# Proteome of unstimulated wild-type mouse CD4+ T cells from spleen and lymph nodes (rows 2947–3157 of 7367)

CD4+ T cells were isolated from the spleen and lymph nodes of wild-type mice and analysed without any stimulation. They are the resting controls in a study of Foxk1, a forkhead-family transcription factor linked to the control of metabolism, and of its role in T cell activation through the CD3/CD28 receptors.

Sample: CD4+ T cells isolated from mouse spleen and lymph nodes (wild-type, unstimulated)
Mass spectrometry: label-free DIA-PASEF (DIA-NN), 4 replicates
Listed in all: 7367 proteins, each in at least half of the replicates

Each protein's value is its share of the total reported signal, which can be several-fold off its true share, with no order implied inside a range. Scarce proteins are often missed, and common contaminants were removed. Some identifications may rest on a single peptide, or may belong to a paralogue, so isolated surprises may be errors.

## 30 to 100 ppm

| Symbol | Protein |
| --- | --- |
| 1110059G10Rik | RIKEN cDNA 1110059G10 gene |
| Abi3 | ABI gene family member 3 |
| Acap2 | Arf-GAP with coiled-coil, ANK repeat and PH domain-containing protein 2 |
| Actr10 | Actin-related protein 10 |
| Ago1 | Protein argonaute-1 |
| Agps | Alkyldihydroxyacetonephosphate synthase, peroxisomal |
| Ahcyl2 | Putative adenosylhomocysteinase 3 |
| Ahsa2 | Activator of 90 kDa heat shock protein ATPase homolog 2 |
| Ankhd1 | Ankyrin repeat and KH domain-containing 1 |
| Apoo | MICOS complex subunit Mic26 |
| Arg1 | Arginase-1 |
| Arhgap29 | Rho GTPase-activating protein 29 |
| Arl2 | ADP-ribosylation factor-like protein 2 |
| Arl6ip1 | ADP-ribosylation factor-like protein 6-interacting protein 1 |
| Asap1 | Arf-GAP with SH3 domain, ANK repeat and PH domain-containing protein 1 |
| Atxn10 | Ataxin-10 |
| Atxn3 | Ataxin-3 |
| Babam2 | BRISC and BRCA1-A complex member 2 |
| Bak1 | Bcl-2 homologous antagonist/killer |
| Baz2a | Bromodomain adjacent to zinc finger domain protein 2A |
| Bod1l | Biorientation of chromosomes in cell division protein 1-like 1 |
| Casc3 | Protein CASC3 |
| Cav1 | Caveolin-1 |
| Ccdc137 | Coiled-coil domain-containing protein 137 |
| Ccdc93 | Coiled-coil domain-containing protein 93 |
| Cd27 | CD27 antigen |
| Cdk6 | Cyclin-dependent kinase 6 |
| Cep43 | Centrosomal protein 43 |
| Chm | Rab proteins geranylgeranyltransferase component A 1 |
| Chrac1 | Chromatin accessibility complex protein 1 |
| Cisd1 | CDGSH iron-sulfur domain-containing protein 1 |
| Cluh | Clustered mitochondria protein homolog |
| Commd9 | COMM domain-containing protein 9 |
| Cops7b | COP9 signalosome complex subunit 7b |
| Cpa3 | Mast cell carboxypeptidase A |
| Cpsf4 | Cleavage and polyadenylation specificity factor subunit 4 |
| Crtc3 | CREB-regulated transcription coactivator 3 |
| Ctnna1 | Catenin alpha-1 |
| Cwf19l1 | CWF19-like protein 1 |
| Dcakd | Dephospho-CoA kinase domain-containing protein |
| Dcun1d1 | DCN1-like protein 1 |
| Dhx37 | DEAH (Asp-Glu-Ala-His) box polypeptide 37 |
| Dis3l2 | DIS3-like exonuclease 2 |
| Dnajc10 | DnaJ homolog subfamily C member 10 |
| Dnajc11 | DnaJ homolog subfamily C member 11 |
| Dpp7 | Dipeptidyl peptidase 2 |
| Dut | Deoxyuridine 5'-triphosphate nucleotidohydrolase |
| Dyrk1a | Dual specificity tyrosine-phosphorylation-regulated kinase 1A |
| Ehd4 | EH domain-containing protein 4 |
| Eif4g3 | Eukaryotic translation initiation factor 4 gamma 3 |
| Emc7 | Endoplasmic reticulum membrane protein complex subunit 7 |
| Eml3 | Echinoderm microtubule-associated protein-like 3 |
| Ero1a | ERO1-like protein alpha |
| Fdx1 | Adrenodoxin, mitochondrial |
| Fech | Ferrochelatase, mitochondrial |
| Fgfr1op2 | FGFR1 oncogene partner 2 homolog |
| Fkbp2 | Peptidyl-prolyl cis-trans isomerase FKBP2 |
| Fscn1 | Fascin |
| Galns | N-acetylgalactosamine-6-sulfatase |
| Galt | Galactose-1-phosphate uridylyltransferase |
| Gfpt1 | Glutamine--fructose-6-phosphate aminotransferase [isomerizing] 1 |
| Gga1 | ADP-ribosylation factor-binding protein GGA1 |
| Ghitm | Growth hormone-inducible transmembrane protein |
| Glyctk | Glycerate kinase |
| Gne | Bifunctional UDP-N-acetylglucosamine 2-epimerase/N-acetylmannosamine kinase |
| Gnl1 | Guanine nucleotide-binding protein-like 1 |
| Gpatch8 | G patch domain-containing protein 8 |
| Gsk3a | Glycogen synthase kinase-3 alpha |
| H2-Q7 | H-2 class I histocompatibility antigen, Q7 alpha chain |
| H6pd | GDH/6PGL endoplasmic bifunctional protein |
| Hdac7 | Histone deacetylase 7 |
| Hectd1 | E3 ubiquitin-protein ligase HECTD1 |
| Hira | Protein HIRA |
| Hmbs | Porphobilinogen deaminase |
| Hmgcl | Hydroxymethylglutaryl-CoA lyase, mitochondrial |
| Hook3 | Protein Hook homolog 3 |
| Iba57 | Iron-sulfur cluster assembly factor IBA57, mitochondrial |
| Iglc2 | Ig lambda-2 chain C region |
| Ints8 | Integrator complex subunit 8 |
| Ints9 | Integrator complex subunit 9 |
| Irf3 | Interferon regulatory factor 3 |
| Itgb4 | Integrin beta-4 |
| Itpkb | Kinase |
| Klhdc4 | Kelch domain-containing protein 4 |
| Kpna2 | Importin subunit alpha-1 |
| Lcmt1 | Leucine carboxyl methyltransferase 1 |
| Lin7c | Protein lin-7 homolog C |
| Lpcat1 | Lysophosphatidylcholine acyltransferase 1 |
| Lyrm4 | LYR motif-containing protein 4 |
| Macroh2a2 | Core histone macro-H2A.2 |
| Map7d1 | MAP7 domain-containing protein 1 |
| Mapkapk5 | MAP kinase-activated protein kinase 5 |
| Mcat | Malonyl-CoA-acyl carrier protein transacylase, mitochondrial |
| Mdc1 | Mediator of DNA damage checkpoint protein 1 |
| Mdn1 | Midasin |
| Meaf6 | Chromatin modification-related protein MEAF6 |
| Mia2 | Melanoma inhibitory activity protein 2 |
| Mob2 | MOB kinase activator 2 |
| Mpc1 | Mitochondrial pyruvate carrier 1 |
| Mphosph10 | U3 small nucleolar ribonucleoprotein protein MPP10 |
| Mrpl11 | Large ribosomal subunit protein uL11m |
| Mrpl15 | Large ribosomal subunit protein uL15m |
| Mrpl16 | Large ribosomal subunit protein uL16m |
| Mrpl28 | Large ribosomal subunit protein bL28m |
| Mrps16 | Small ribosomal subunit protein bS16m |
| Mrps22 | Small ribosomal subunit protein mS22 |
| Mrps23 | Small ribosomal subunit protein mS23 |
| Mrps9 | Small ribosomal subunit protein uS9m |
| Msh3 | DNA mismatch repair protein Msh3 |
| mt-Co3 | Cytochrome c oxidase subunit 3 |
| Mtmr9 | Myotubularin-related protein 9 |
| Myh14 | Myosin-14 |
| Myo9b | Unconventional myosin-IXb |
| Myom2 | Myomesin 2 |
| Napsa | Napsin-A |
| Ndufaf1 | Complex I intermediate-associated protein 30, mitochondrial |
| Nedd1 | Protein NEDD1 |
| Nelfb | Negative elongation factor B |
| Nemp1 | Nuclear envelope integral membrane protein 1 |
| Niban1 | Protein Niban 1 |
| Nit1 | Deaminated glutathione amidase |
| Nme4 | Nucleoside diphosphate kinase, mitochondrial |
| P10404 | MLV-related proviral Env polyprotein |
| Pals2 | Protein PALS2 |
| Paox | Peroxisomal N(1)-acetyl-spermine/spermidine oxidase |
| Pcf11 | Pre-mRNA cleavage complex 2 protein Pcf11 |
| Pcid2 | PCI domain-containing protein 2 |
| Pdhx | Pyruvate dehydrogenase protein X component, mitochondrial |
| Pdpr | Pyruvate dehydrogenase phosphatase regulatory subunit, mitochondrial |
| Pef1 | Peflin |
| Pfkfb2 | 6-phosphofructo-2-kinase/fructose-2,6-bisphosphatase 2 |
| Pggt1b | Geranylgeranyl transferase type-1 subunit beta |
| Phf23 | PHD finger protein 23 |
| Phip | PH-interacting protein |
| Pigt | GPI-anchor transamidase component PIGT |
| Pinx1 | PIN2/TERF1-interacting telomerase inhibitor 1 |
| Pip4k2b | Phosphatidylinositol 5-phosphate 4-kinase type-2 beta |
| Pkp1 | Plakophilin-1 |
| Plekha2 | Pleckstrin homology domain-containing family A member 2 |
| Plekhm1 | Pleckstrin homology domain-containing family M member 1 |
| Polr1c | DNA-directed RNA polymerases I and III subunit RPAC1 |
| Pop7 | Ribonuclease P protein subunit p20 |
| Pou2f1 | POU domain, class 2, transcription factor 1 |
| Pphln1 | Periphilin-1 |
| Prex1 | Phosphatidylinositol 3,4,5-trisphosphate-dependent Rac exchanger 1 protein |
| Prkaca | cAMP-dependent protein kinase catalytic subunit alpha |
| Psme3ip1 | PSME3-interacting protein |
| Qrich1 | Transcriptional regulator QRICH1 |
| Qtrt1 | Queuine tRNA-ribosyltransferase catalytic subunit 1 |
| Rbck1 | RanBP-type and C3HC4-type zinc finger-containing protein 1 |
| Rbpj | Recombining binding protein suppressor of hairless |
| Rexo2 | Oligoribonuclease, mitochondrial |
| Rfc1 | Replication factor C subunit 1 |
| Rhof | Rho-related GTP-binding protein RhoF |
| Rif1 | Telomere-associated protein RIF1 |
| Rpp25l | Ribonuclease P protein subunit p25-like protein |
| Rprd2 | Regulation of nuclear pre-mRNA domain-containing protein 2 |
| Rps6ka4 | Ribosomal protein S6 kinase alpha-4 |
| Rps6ka5 | Ribosomal protein S6 kinase alpha-5 |
| Rpusd4 | Pseudouridylate synthase RPUSD4, mitochondrial |
| Rrp7a | Ribosomal RNA-processing protein 7 homolog A |
| Runx3 | Runt-related transcription factor 3 |
| Sbno1 | Protein strawberry notch homolog 1 |
| Sco2 | Protein SCO2 homolog, mitochondrial |
| Sec13 | Protein SEC13 homolog |
| Sec24b | Sec24-related gene family, member B (S. cerevisiae) |
| Sel1l | Protein sel-1 homolog 1 |
| Senp3 | Sentrin-specific protease 3 |
| Sgpp1 | Sphingosine-1-phosphate phosphatase 1 |
| Spin1 | Spindlin-1 |
| Srgap2 | SLIT-ROBO Rho GTPase-activating protein 2 |
| Stom | Stomatin |
| Stub1 | E3 ubiquitin-protein ligase CHIP |
| Stx4 | Syntaxin-4 |
| Supt4h1a/Supt4h1b | Transcription elongation factor SPT4-A |
| Taf15 | TATA-box-binding protein-associated factor 15 |
| Taf6 | Transcription initiation factor TFIID subunit 6 |
| Tapt1 | Transmembrane anterior posterior transformation protein 1 |
| Tbc1d1 | TBC1 domain family member 1 |
| Tbcc | Tubulin-specific chaperone C |
| Tbcel | Tubulin-specific chaperone cofactor E-like protein |
| Tbk1 | Serine/threonine-protein kinase TBK1 |
| Tdrd3 | Tudor domain-containing protein 3 |
| Terf2 | Telomeric repeat-binding factor 2 |
| Tex10 | Testis-expressed protein 10 |
| Timm29 | Mitochondrial import inner membrane translocase subunit Tim29 |
| Tle5 | TLE family member 5 |
| Tm9sf4 | Transmembrane 9 superfamily member 4 |
| Tmed3 | Transmembrane emp24 domain-containing protein 3 |
| Tmem209 | Transmembrane protein 209 |
| Trmt10c | tRNA methyltransferase 10 homolog C |
| Trp53i11 | Tumor protein p53-inducible protein 11 |
| Tubgcp3 | Gamma-tubulin complex component 3 |
| Txndc12 | Thioredoxin domain-containing protein 12 |
| Txnrd2 | Thioredoxin reductase 2, mitochondrial |
| Ubqln1 | Ubiquilin-1 |
| Usp8 | Ubiquitin carboxyl-terminal hydrolase 8 |
| Utp11 | Probable U3 small nucleolar RNA-associated protein 11 |
| Utp15 | U3 small nucleolar RNA-associated protein 15 homolog |
| Utp20 | Small subunit processome component 20 homolog |
| Vipas39 | Spermatogenesis-defective protein 39 homolog |
| Wdr36 | WD repeat domain 36 |
| Wdr4 | tRNA (guanine-N(7)-)-methyltransferase non-catalytic subunit WDR4 |
| Wdr44 | WD repeat-containing protein 44 |
| Wdr48 | WD repeat-containing protein 48 |
| Wdr6 | tRNA (34-2'-O)-methyltransferase regulator WDR6 |
| Wdr70 | WD repeat-containing protein 70 |
| Wdr77 | Methylosome protein WDR77 |
| Wdr89 | WD repeat-containing protein 89 |
| Xrn1 | 5'-3' exoribonuclease 1 |
| Znf148 | Zinc finger protein 148 |